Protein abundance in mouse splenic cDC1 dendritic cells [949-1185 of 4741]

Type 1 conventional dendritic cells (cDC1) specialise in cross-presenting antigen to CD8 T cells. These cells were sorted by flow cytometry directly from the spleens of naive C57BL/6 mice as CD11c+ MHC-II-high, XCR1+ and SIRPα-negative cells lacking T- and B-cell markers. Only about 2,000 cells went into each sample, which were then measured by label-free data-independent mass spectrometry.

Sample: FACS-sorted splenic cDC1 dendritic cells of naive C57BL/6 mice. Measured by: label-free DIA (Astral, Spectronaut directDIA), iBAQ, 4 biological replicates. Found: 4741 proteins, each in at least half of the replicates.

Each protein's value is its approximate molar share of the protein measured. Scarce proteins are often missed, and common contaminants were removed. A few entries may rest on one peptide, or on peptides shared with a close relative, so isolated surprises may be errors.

949. Chymotrypsin-like elastase family member 1 (Cela1)  0.012%
950. Golgi reassembly-stacking protein 2 (Gorasp2)  0.012%
951. Cathelicidin antimicrobial peptide (Camp)  0.012%
952. ADP-ribosylation factor-like protein 3 (Arl3)  0.012%
953. Vacuolar protein-sorting-associated protein 25 (Vps25)  0.012%
954. Eosinophil cationic protein 2 (Ear2)  0.012%
955. Isoamyl acetate-hydrolyzing esterase 1 homolog (Iah1)  0.012%
956. Three-prime repair exonuclease 1 (Trex1)  0.012%
957. Cytoplasmic dynein 1 heavy chain 1 (Dync1h1)  0.012%
958. Mitochondrial carrier homolog 2 (Mtch2)  0.012%
959. E9AHNAK nucleoprotein (desmoyokin) (Ahnak)  0.012%
960. Aflatoxin B1 aldehyde reductase member 2 (Akr7a2)  0.012%
961. Proteasome subunit beta type-7 (Psmb7)  0.012%
962. Glutathione reductase, mitochondrial (Gsr)  0.012%
963. Pre-mRNA-processing factor 40 homolog A (Prpf40a)  0.012%
964. Prolyl endopeptidase (Prep)  0.012%
965. Sarcoplasmic/endoplasmic reticulum calcium ATPase 3 (Atp2a3)  0.012%
966. Ubiquitin carboxyl-terminal hydrolase 14 (Usp14)  0.012%
967. Cytochrome c oxidase subunit 5B, mitochondrial (Cox5b)  0.012%
968. LIM and senescent cell antigen-like-containing domain protein 1 (Lims1)  0.012%
969. Calpain small subunit 1 (Capns1)  0.012%
970. U6 snRNA-associated Sm-like protein LSm6 (Lsm6)  0.012%
971. Neutrophil cytosol factor 1 (Ncf1)  0.012%
972. Carbonyl reductase [NADPH] 1 (Cbr1)  0.012%
973. Acylphosphatase-1 (Acyp1)  0.012%
974. Cytochrome b-c1 complex subunit 6, mitochondrial (Uqcrh)  0.012%
975. Paraspeckle component 1 (Pspc1)  0.012%
976. Ribosome biogenesis protein BRX1 homolog (Brix1)  0.012%
977. Vacuolar protein sorting-associated protein VTA1 homolog (Vta1)  0.012%
978. Programmed cell death protein 5 (Pdcd5)  0.012%
979. Pyridoxal kinase (Pdxk)  0.012%
980. Eukaryotic translation initiation factor 3 subunit I (Eif3i)  0.012%
981. DNA replication licensing factor MCM4 (Mcm4)  0.012%
982. Lysosomal acid lipase/cholesteryl ester hydrolase (Lipa)  0.012%
983. Cytoplasmic dynein 1 intermediate chain 2 (Dync1i2)  0.012%
984. Succinate--CoA ligase [ADP-forming] subunit beta, mitochondrial (Sucla2)  0.012%
985. E3 ubiquitin-protein ligase PPP1R11 (Ppp1r11)  0.012%
986. Acid ceramidase (Asah1)  0.012%
987. Ubiquitin-fold modifier-conjugating enzyme 1 (Ufc1)  0.012%
988. Y-box-binding protein 3 (Ybx3)  0.011%
989. Transmembrane protein 43 (Tmem43)  0.011%
990. Syntaxin-7 (Stx7)  0.011%
991. Hexokinase-3 (Hk3)  0.011%
992. Histone-binding protein RBBP7 (Rbbp7)  0.011%
993. Nucleolar transcription factor 1 (Ubtf)  0.011%
994. Myc box-dependent-interacting protein 1 (Bin1)  0.011%
995. ATP-binding cassette sub-family E member 1 (Abce1)  0.011%
996. Density-regulated protein (Denr)  0.011%
997. Nuclear pore membrane glycoprotein 210 (Nup210)  0.011%
998. Bile salt-activated lipase (Cel)  0.011%
999. Polyglutamine-binding protein 1 (Pqbp1)  0.011%
1000. Cysteine and histidine-rich domain-containing protein 1 (Chordc1)  0.011%
1001. Vigilin (Hdlbp)  0.011%
1002. Synaptic vesicle membrane protein VAT-1 homolog (Vat1)  0.011%
1003. Ras-related protein Rab-18 (Rab18)  0.011%
1004. Nuclear inhibitor of protein phosphatase 1 (Ppp1r8)  0.011%
1005. Charged multivesicular body protein 1a (Chmp1a)  0.011%
1006. Single-stranded DNA-binding protein, mitochondrial (Ssbp1)  0.011%
1007. Pro-interleukin-16 (Il16)  0.011%
1008. Eukaryotic peptide chain release factor subunit 1 (Etf1)  0.011%
1009. Sterol carrier protein 2 (Scp2)  0.011%
1010. Sideroflexin-1 (Sfxn1)  0.011%
1011. B2carboxypeptidase B1 (Tissue) (Cpb1)  0.011%
1012. Dynamin-2 (Dnm2)  0.011%
1013. Glycogen phosphorylase, brain form (Pygb)  0.011%
1014. Tubulin alpha-4A chain (Tuba4a)  0.011%
1015. NADH dehydrogenase [ubiquinone] 1 alpha subcomplex subunit 12 (Ndufa12)  0.011%
1016. C-1-tetrahydrofolate synthase, cytoplasmic (Mthfd1)  0.011%
1017. ADP-sugar pyrophosphatase (Nudt5)  0.011%
1018. Phenylalanine--tRNA ligase alpha subunit (Farsa)  0.011%
1019. Interferon regulatory factor 5 (Irf5)  0.011%
1020. Protein SGT1 homolog (Sugt1)  0.011%
1021. Adenine phosphoribosyltransferase (Aprt)  0.011%
1022. 5'-3' exonuclease PLD3 (Pld3)  0.011%
1023. Prefoldin subunit 3 (Vbp1)  0.011%
1024. V-type proton ATPase subunit E 1 (Atp6v1e1)  0.011%
1025. Charged multivesicular body protein 2a (Chmp2a)  0.011%
1026. Brain acid soluble protein 1 (Basp1)  0.011%
1027. Dual specificity mitogen-activated protein kinase kinase 1 (Map2k1)  0.011%
1028. Vesicle-fusing ATPase (Nsf)  0.011%
1029. ATP-dependent 6-phosphofructokinase, platelet type (Pfkp)  0.011%
1030. Eukaryotic translation initiation factor 3 subunit C (Eif3c)  0.011%
1031. D-dopachrome decarboxylase (Ddt)  0.011%
1032. Eukaryotic translation initiation factor 3 subunit E (Eif3e)  0.011%
1033. Coiled-coil domain-containing protein 12 (Ccdc12)  0.011%
1034. BolA-like protein 2 (Bola2)  0.011%
1035. Cleavage and polyadenylation specificity factor subunit 6 (Cpsf6)  0.011%
1036. Isovaleryl-CoA dehydrogenase, mitochondrial (Ivd)  0.011%
1037. Coiled-coil domain-containing protein 124 (Ccdc124)  0.011%
1038. Protein LZIC (Lzic)  0.011%
1039. Fatty acid-binding protein 5 (Fabp5)  0.011%
1040. Protein phosphatase 1G (Ppm1g)  0.011%
1041. NADH-ubiquinone oxidoreductase 75 kDa subunit, mitochondrial (Ndufs1)  0.011%
1042. LRP chaperone MESD (Mesd)  0.011%
1043. Mannose-P-dolichol utilization defect 1 protein (Mpdu1)  0.011%
1044. Protein FAM107B (Fam107b)  0.011%
1045. Rho GTPase-activating protein 45 (Arhgap45)  0.011%
1046. COP9 signalosome complex subunit 6 (Cops6)  0.011%
1047. Ribose-5-phosphate isomerase (Rpia)  0.011%
1048. Synaptobrevin homolog YKT6 (Ykt6)  0.011%
1049. Eukaryotic translation initiation factor 1A (Eif1a)  0.011%
1050. Bifunctional glutamate/proline--tRNA ligase (Eprs1)  0.011%
1051. NADH dehydrogenase [ubiquinone] 1 beta subcomplex subunit 9 (Ndufb9)  0.011%
1052. Ran-binding protein 3 (Ranbp3)  0.011%
1053. Endoplasmic reticulum resident protein 27 (Erp27)  0.011%
1054. DNA replication licensing factor MCM6 (Mcm6)  0.011%
1055. CGG triplet repeat-binding protein 1 (Cggbp1)  0.011%
1056. Adenylosuccinate lyase (Adsl)  0.011%
1057. WD40 repeat-containing protein SMU1 (Smu1)  0.011%
1058. Serine/threonine-protein kinase PAK 1 (Pak1)  0.011%
1059. DnaJ homolog subfamily C member 3 (Dnajc3)  0.011%
1060. Stromal membrane-associated protein 2 (Smap2)  0.011%
1061. GTP-binding protein 4 (Gtpbp4)  0.011%
1062. N-myc-interactor (Nmi)  0.011%
1063. Proteasomal ubiquitin receptor ADRM1 (Adrm1)  0.011%
1064. ATP-dependent RNA helicase DDX1 (Ddx1)  0.01%
1065. Estradiol 17-beta-dehydrogenase 11 (Hsd17b11)  0.01%
1066. Q6Myosin, light chain 12A, regulatory, non-sarcomeric (Myl12a)  0.01%
1067. Clathrin interactor 1 (Clint1)  0.01%
1068. Aspartyl aminopeptidase (Dnpep)  0.01%
1069. Protein transport protein Sec61 subunit beta (Sec61b)  0.01%
1070. Astrocytic phosphoprotein PEA-15 (Pea15)  0.01%
1071. Mannosyl-oligosaccharide glucosidase (Mogs)  0.01%
1072. Arginase-1 (Arg1)  0.01%
1073. Microtubule-associated protein 4 (Map4)  0.01%
1074. Farnesyl pyrophosphate synthase (Fdps)  0.01%
1075. Guanine nucleotide-exchange factor SEC12 (Preb)  0.01%
1076. Coatomer subunit beta' (Copb2)  0.01%
1077. Serine-threonine kinase receptor-associated protein (Strap)  0.01%
1078. Methionine aminopeptidase 2 (Metap2)  0.01%
1079. Signal peptidase complex catalytic subunit SEC11C (Sec11c)  0.01%
1080. Ubiquitin carboxyl-terminal hydrolase isozyme L5 (Uchl5)  0.01%
1081. Stromal cell-derived factor 2-like protein 1 (Sdf2l1)  0.01%
1082. Exportin-1 (Xpo1)  0.01%
1083. AP-2 complex subunit sigma (Ap2s1)  0.01%
1084. Beta-hexosaminidase subunit alpha (Hexa)  0.01%
1085. Beta-2-microglobulin (B2m)  0.01%
1086. Splicing factor U2AF 35 kDa subunit (U2af1)  0.01%
1087. Probable ATP-dependent RNA helicase DDX6 (Ddx6)  0.01%
1088. SNW domain-containing protein 1 (Snw1)  0.01%
1089. Succinate--CoA ligase [GDP-forming] subunit beta, mitochondrial (Suclg2)  0.01%
1090. UV excision repair protein RAD23 homolog A (Rad23a)  0.01%
1091. Protein DDI1 homolog 2 (Ddi2)  0.01%
1092. Nuclear mitotic apparatus protein 1 (Numa1)  0.01%
1093. PRA1 family protein 3 (Arl6ip5)  0.01%
1094. Apolipoprotein B receptor (Apobr)  0.01%
1095. Splicing factor 45 (Rbm17)  0.01%
1096. Putative RNA-binding protein Luc7-like 1 (Luc7l)  0.01%
1097. GMP synthase [glutamine-hydrolyzing] (Gmps)  0.01%
1098. Interferon-induced 35 kDa protein homolog (Ifi35)  0.01%
1099. Pinin (Pnn)  0.01%
1100. Apoptosis-inducing factor 1, mitochondrial (Aifm1)  0.01%
1101. Tyrosine-protein kinase SYK (Syk)  0.01%
1102. Protein phosphatase 3 catalytic subunit alpha (Ppp3ca)  0.01%
1103. Calpain-1 catalytic subunit (Capn1)  0.01%
1104. Phosphomannomutase 2 (Pmm2)  0.01%
1105. Protein PBDC1 (Pbdc1)  0.01%
1106. Probable ATP-dependent RNA helicase DDX46 (Ddx46)  0.01%
1107. NADH dehydrogenase [ubiquinone] iron-sulfur protein 2, mitochondrial (Ndufs2)  0.01%
1108. Aminopeptidase B (Rnpep)  0.01%
1109. NADH dehydrogenase [ubiquinone] iron-sulfur protein 7, mitochondrial (Ndufs7)  0.01%
1110. Toll-like receptor 3 (Tlr3)  0.0099%
1111. Cytochrome b-c1 complex subunit Rieske, mitochondrial (Uqcrfs1)  0.0099%
1112. Eukaryotic translation initiation factor 3 subunit K (Eif3k)  0.0099%
1113. Structural maintenance of chromosomes protein 1A (Smc1a)  0.0099%
1114. Type II inositol 1,4,5-trisphosphate 5-phosphatase (Inpp5b)  0.0099%
1115. Tyrosine-protein kinase HCK (Hck)  0.0099%
1116. Phosphoribosyl pyrophosphate synthase-associated protein 2 (Prpsap2)  0.0099%
1117. Double-strand-break repair protein rad21 homolog (Rad21)  0.0099%
1118. Tyrosine--tRNA ligase, cytoplasmic (Yars1)  0.0099%
1119. Protein unc-119 homolog B (Unc119b)  0.0098%
1120. Q8TAF15 RNA polymerase II, TATA box binding protein (TBP)-associated factor (Taf15)  0.0098%
1121. Isocitrate dehydrogenase [NAD] subunit gamma 1, mitochondrial (Idh3g)  0.0098%
1122. Fatty acid synthase (Fasn)  0.0098%
1123. UTP--glucose-1-phosphate uridylyltransferase (Ugp2)  0.0098%
1124. Phosducin-like protein 3 (Pdcl3)  0.0098%
1125. cAMP-regulated phosphoprotein 19 (Arpp19)  0.0098%
1126. NADH dehydrogenase [ubiquinone] 1 alpha subcomplex subunit 6 (Ndufa6)  0.0097%
1127. SWI/SNF-related matrix-associated actin-dependent regulator of chromatin subfamily B member 1 (Smarcb1)  0.0097%
1128. Clathrin light chain B (Cltb)  0.0097%
1129. CDGSH iron-sulfur domain-containing protein 2 (Cisd2)  0.0097%
1130. 26S proteasome non-ATPase regulatory subunit 8 (Psmd8)  0.0097%
1131. Cytokine-like nuclear factor N-PAC (Glyr1)  0.0097%
1132. Caprin-1 (Caprin1)  0.0097%
1133. Pyrroline-5-carboxylate reductase 2 (Pycr2)  0.0097%
1134. Chromodomain-helicase-DNA-binding protein 4 (Chd4)  0.0097%
1135. DNA-directed RNA polymerases I, II, and III subunit RPABC1 (Polr2e)  0.0096%
1136. Serine/threonine-protein kinase 24 (Stk24)  0.0096%
1137. Thioredoxin domain-containing protein 12 (Txndc12)  0.0096%
1138. BH3-interacting domain death agonist (Bid)  0.0096%
1139. Cleavage stimulation factor subunit 2 (Cstf2)  0.0096%
1140. Oligoribonuclease, mitochondrial (Rexo2)  0.0096%
1141. Coiled-coil domain-containing protein 86 (Ccdc86)  0.0095%
1142. Queuosine 5'-phosphate N-glycosylase/hydrolase (QNG1)  0.0095%
1143. Dihydropteridine reductase (Qdpr)  0.0095%
1144. Heterogeneous nuclear ribonucleoprotein H2 (Hnrnph2)  0.0095%
1145. Replication protein A 70 kDa DNA-binding subunit (Rpa1)  0.0095%
1146. Prelamin-A/C (Lmna)  0.0095%
1147. Serine/threonine-protein phosphatase PP1-beta catalytic subunit (Ppp1cb)  0.0095%
1148. Calpain-2 catalytic subunit (Capn2)  0.0095%
1149. Vacuolar protein sorting-associated protein 4B (Vps4b)  0.0095%
1150. Enoyl-CoA hydratase, mitochondrial (Echs1)  0.0095%
1151. Deoxyuridine 5'-triphosphate nucleotidohydrolase (Dut)  0.0095%
1152. Protein NipSnap homolog 3B (Nipsnap3b)  0.0095%
1153. Host cell factor 1 (Hcfc1)  0.0095%
1154. Epoxide hydrolase 1 (Ephx1)  0.0095%
1155. Protein unc-93 homolog B1 (Unc93b1)  0.0094%
1156. Short-chain specific acyl-CoA dehydrogenase, mitochondrial (Acads)  0.0094%
1157. Protein canopy homolog 3 (Cnpy3)  0.0094%
1158. Metastasis-associated protein MTA2 (Mta2)  0.0094%
1159. Persulfide dioxygenase ETHE1, mitochondrial (Ethe1)  0.0094%
1160. Gasdermin-A (Gsdma)  0.0094%
1161. AP-1 complex subunit gamma-1 (Ap1g1)  0.0094%
1162. Ubiquitin carboxyl-terminal hydrolase 7 (Usp7)  0.0094%
1163. 26S proteasome non-ATPase regulatory subunit 1 (Psmd1)  0.0093%
1164. Myeloid-derived growth factor (Mydgf)  0.0093%
1165. Adenosine kinase (Adk)  0.0093%
1166. Xaa-Pro dipeptidase (Pepd)  0.0093%
1167. D3Z0RNA helicase (Ddx23)  0.0093%
1168. Surfeit locus protein 6 (Surf6)  0.0093%
1169. Nucleolar and coiled-body phosphoprotein 1 (Nolc1)  0.0093%
1170. Amyloid beta A4 precursor protein-binding family B member 1-interacting protein (Apbb1ip)  0.0093%
1171. Structural maintenance of chromosomes protein 3 (Smc3)  0.0093%
1172. COP9 signalosome complex subunit 4 (Cops4)  0.0093%
1173. Protein transport protein Sec31A (Sec31a)  0.0093%
1174. Inositol monophosphatase 2 (Impa2)  0.0092%
1175. Cytokine receptor-like factor 3 (Crlf3)  0.0092%
1176. Nucleolar protein 16 (Nop16)  0.0092%
1177. mRNA cap guanine-N(7) methyltransferase (Rnmt)  0.0092%
1178. Cytochrome b-c1 complex subunit 9 (Uqcr10)  0.0092%
1179. Ribosome maturation protein SBDS (Sbds)  0.0091%
1180. Dipeptidyl peptidase 4 (Dpp4)  0.0091%
1181. Protein disulfide isomerase Creld2 (Creld2)  0.0091%
1182. Methyl-CpG-binding protein 2 (Mecp2)  0.0091%
1183. DNA replication licensing factor MCM2 (Mcm2)  0.0091%
1184. Small ribosomal subunit protein uS14 (Rps29)  0.0091%
1185. Tartrate-resistant acid phosphatase type 5 (Acp5)  0.0091%